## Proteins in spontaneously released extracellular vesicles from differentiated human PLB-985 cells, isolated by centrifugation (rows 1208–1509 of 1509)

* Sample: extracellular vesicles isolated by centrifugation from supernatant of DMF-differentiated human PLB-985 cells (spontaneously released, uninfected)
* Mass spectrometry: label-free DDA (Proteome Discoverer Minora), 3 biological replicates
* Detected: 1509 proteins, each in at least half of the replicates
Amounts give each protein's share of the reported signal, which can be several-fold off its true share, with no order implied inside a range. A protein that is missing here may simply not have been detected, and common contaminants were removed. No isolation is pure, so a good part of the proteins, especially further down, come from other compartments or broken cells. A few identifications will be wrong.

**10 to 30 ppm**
gene	known location
ACAP2	
ACSL3	mitochondrion and peroxisome
ADPGK	secreted
AFG3L2	mitochondrion
AGL	cytoplasm
AIMP1	nucleus and cytoplasm
AIMP2	cytoplasm and cytosol
ANXA2	
APCS	secreted
APPL1	early endosome membrane and nucleus
ARAP1	cytoplasm and Golgi
ARL15	
ARL3	Golgi and cytoplasm
ARPC5L	cytoplasm and cytoskeleton
ARRB2	cytoplasm and nucleus
ARSB	
ATG3	cytoplasm
ATP2A2	endoplasmic reticulum and sarcoplasmic reticulum membrane
ATP5MF-PTCD1	
ATP6V1H	cytoplasmic vesicle and clathrin-coated vesicle membrane
BAG2	
BTK	
CBLB	
CDK1	nucleus and cytoplasm
CHCHD3	
CHMP1A	
CLDND1	
COPS2	cytoplasm and nucleus
COPS7B	
CPT1A	mitochondrion
CRKL	
CSDE1	cytoplasm and stress granule
CYC1	mitochondrion
DCK	nucleus
DKC1	nucleus and nucleolus
DOK2	
DOK3	
DPP9	
DRG1	nucleus and cytoplasm
DUT	
DYNLL2	cytoplasm and cytoskeleton
EFR3A	cell membrane and cytoplasm
ERLIN2	endoplasmic reticulum
EXOC5	
FBL	
FKBP5	cytoplasm and nucleus
GAPT	cell membrane
GAS7	cytoplasm
GCN1	cytoplasm
GDI1	cytoplasm and Golgi
GET3	cytoplasm and endoplasmic reticulum
GLG1	Golgi and cytoplasm
GLIPR1	membrane
HMGA1	nucleus and chromosome
IGSF8	cell membrane
IMPDH1	
KHSRP	nucleus and cytoplasm
KLC1	
KRT8	cytoplasm and nucleus
LANCL1	
LGALS9	cytoplasm and nucleus
LRPPRC	mitochondrion and nucleus
LUC7L3	nucleus
MAP2K1	cytoplasm and cytoskeleton
MAP4K4	
MARCKS	cell membrane and cytoplasm
MATR3	
MBL2	secreted
MBOAT7	endoplasmic reticulum
MCM2	nucleus and chromosome
MCM5	
MCM6	nucleus and chromosome
NCBP1	nucleus and cytoplasm
NOMO3	
PAFAH1B2	cytoplasm
PAK1	
PGLS	cytoplasm
PGRMC2	membrane and nucleus
PIP4K2A	cell membrane and nucleus
PLD1	cytoplasm and perinuclear region
PLXNC1	membrane
PM20D2	
PMPCB	
PPM1A	
PPP1CC	cytoplasm and nucleus
PPP1R7	
PPP6C	mitochondrion and cytoplasm
PRPF40A	nucleus
PRRC1	Golgi and cytoplasm
PRSS3P2	secreted
PSMD1	
PSME2	
PTPN7	
RAB22A	endosome membrane and cell membrane
RANGAP1	cytoplasm and nucleus
RAP1GDS1	cytoplasm and cytosol
RASAL3	cytoplasm and cell cortex
RBM39	
RER1	
RO60	cytoplasm
RPS21	cytoplasm and cytosol
RRAGC	cytoplasm and nucleus
S100P	nucleus and cytoplasm
SAR1A	endoplasmic reticulum and Golgi
SCRIB	
SEC31A	
SEC62	endoplasmic reticulum
SERINC1	endoplasmic reticulum
SF3B1	nucleus
SGTA	
SH3BP1	cell projection and cell junction
SLC25A11	mitochondrion
SLC25A24	mitochondrion
SLC2A1	cell membrane and melanosome
SLC43A3	basolateral cell membrane
SMC1A	nucleus and chromosome
SNRPA1	nucleus
SNX1	endosome membrane and Golgi
SNX27	early endosome membrane and cytoplasm
SRPRA	endoplasmic reticulum
SRRM2	nucleus
SSR4	endoplasmic reticulum
STIM1	
STK38	nucleus and cytoplasm
STT3A	endoplasmic reticulum
TAOK1	cytoplasm
TARDBP	
TBC1D10C	
TBXAS1	
TFAM	mitochondrion
TGOLN2	cell membrane and Golgi
TIMP1	secreted
TMEM50A	membrane
TMPO	
TNFAIP3	
TOR1AIP1	nucleus
TRIM21	cytoplasm and cytoplasmic vesicle
TRIM28	nucleus
TUBA1A	cytoplasm and cytoskeleton
TUBG1	cytoplasm and cytoskeleton
UQCRB	mitochondrion
USP24	
VPS36	cytoplasm and endosome
YKT6	cytoplasm and cytosol
ZDHHC5	cell membrane and synapse

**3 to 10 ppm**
symbol	known location
40S	
ACAD9	mitochondrion
ACAP1	recycling endosome membrane
ACOT7	
ACSL1	
ADAR	
ADD1	
ADD3	cytoplasm and cytoskeleton
AIP	cytoplasm
AK1	cytoplasm
ALDH3A2	microsome membrane and endoplasmic reticulum
APOD	secreted
ARHGAP30	
BRI3BP	mitochondrion
CAMK2B	
CARS1	
CELF2	
CLINT1	cytoplasm and perinuclear region
COPG2	cytoplasm and cytosol
CPOX	mitochondrion
CUL4A	
DCTN1	cytoplasm and cytoskeleton
DDX21	nucleus and nucleolus
DDX46	
DNAJC7	
EIF3I	
EIF3M	cytoplasm
EIF4A2	
EIF4G1	
EXOC2	midbody and midbody ring
EXOC3	cytoplasm and perinuclear region
FAF2	cytoplasm and lipid droplet
FAM120A	cytoplasm and cell membrane
GALNT2	Golgi and secreted
GAPVD1	membrane and endosome
GCLC	
GLMN	
GLS	mitochondrion and cytoplasm
GMIP	
GUSB	lysosome
H3C15	nucleus and chromosome
HAT1	nucleus and mitochondrion
HNRNPH1	
HPR	secreted
IARS2	mitochondrion
IDE	
IGF2BP3	nucleus and cytoplasm
JAK1	
KPNA3	cytoplasm and nucleus
LRPAP1	rough endoplasmic reticulum lumen and endoplasmic reticulum
LRRC59	microsome membrane and endoplasmic reticulum
LYPLAL1	cytoplasm and cytosol
MAP2K2	cytoplasm and membrane
MCCC1	
MCCC2	mitochondrion
MCM3	nucleus and chromosome
MFSD10	nucleus and cell membrane
MIX23	
MTCH2	mitochondrion
MYG1	
MYH13	cytoplasm and myofibril
MYO1D	
NADK2	mitochondrion
NAE1	cell membrane
NDUFA4	mitochondrion
NMT1	
NOP58	nucleus and nucleolus
NPM3	nucleus and nucleolus
NUDT5	
OSBPL8	
PDS5B	nucleus
PIK3AP1	cytoplasm and cell membrane
PIP4P2	late endosome membrane and lysosome
POR	
PPCS	
PPP6R1	cytoplasm
PRDX2	cytoplasm
PRSS1	
PSMD4	
PSMG1	cytoplasm and endoplasmic reticulum
PSTPIP2	cytoplasm and membrane
PTP4A1	
PTP4A2	
PTPA	
PTPRE	cell membrane and cytoplasm
RAB33B	
RAB3GAP2	cytoplasm and endoplasmic reticulum
RAB4A	membrane and cytoplasm
RAD50	nucleus and chromosome
RASSF2	nucleus and cytoplasm
RBM14	nucleus and nucleolus
RECQL	nucleus
RPL7L12_MITO_CARR	
RRAS	cell membrane
RRM1_SRSF4L	
RTCA	nucleus and nucleoplasm
SAA2-SAA4	
SAMHD1	nucleus and chromosome
SCPEP1	secreted
SEC11A	
SEC63	endoplasmic reticulum
SF3A3	nucleus
SH3GLB1	cytoplasm and Golgi
SLC25A6	mitochondrion and membrane
SLC29A1	basolateral cell membrane and apical cell membrane
SLIRP	
SMAP2	cytoplasm
SMCHD1	
TAPBP	
THOC2	nucleus and cytoplasm
THRAP3	nucleus and nucleoplasm
TIAL1	nucleus and cytoplasm
TIPRL	cytoplasm
TNFRSF1B	cell membrane and secreted
TOMM40	mitochondrion
TUBA1C	
TYK2	
UBR4	cytoplasm and cytoskeleton
USP7	
USP9X	cytoplasm and cytosol
VPS28	
WIPF1	cytoplasmic vesicle and cytoplasm
XPO7	
YTHDF3	

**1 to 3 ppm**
symbol	known location
AAA	
ALDH18A1	mitochondrion
APOE	secreted and extracellular space
ARSA	endoplasmic reticulum and lysosome
CAMK1	cytoplasm and nucleus
CCAR2	nucleus and cytoplasm
COMT	cytoplasm and cell membrane
DDX5	
DNM1L	cytoplasm and cytosol
EIF2S2	cytoplasm and cytosol
EIF4G2	
FGR	cell membrane and cell projection
G3BP1	cytoplasm and cytosol
GEMIN5	nucleus and nucleoplasm
GMFB	
GMPS	cytoplasm and cytosol
H3C1	nucleus and chromosome
HNRNPA0	nucleus
IFI16	nucleus and cytoplasm
MECP2	nucleus
NRAS	cell membrane and Golgi
SEMG1	secreted
SLC25A10	mitochondrion
SRSF5	
SRSF9	nucleus
SUMF2	
TNPO3	nucleus and cytoplasm
WASHC4	early endosome

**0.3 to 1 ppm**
gene name	known location
COG3	Golgi
HNRNPH2	nucleus and nucleoplasm
LDLR	
PF4	secreted
TNNT3	